Sus scrofa NP_001230248.1 (immunoglobulin lambda-like polypeptide 5 precursor)

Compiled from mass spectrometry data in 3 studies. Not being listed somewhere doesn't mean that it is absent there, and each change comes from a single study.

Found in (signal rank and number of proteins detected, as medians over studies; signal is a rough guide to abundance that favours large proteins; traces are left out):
• heart; no. 72 of 1300 (2 studies, 65 to 78)
• skeletal muscle (upper arm); no. 82 of 1600 (1 study)
• skeletal muscle (thigh); no. 92 of 1700 (1 study)
• triceps brachii muscle; no. 110 of 950 (1 study)
• maxillary alveolar bone; no. 82 of 430 (1 study)
• mandibular alveolar bone; no. 86 of 400 (1 study)
• biceps femoris muscle; no. 150 of 910 (1 study)

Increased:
• skeletal muscle of domestic pigs | DMD exon 52 deletion vs wild type, 4 months old | 2× (n=4)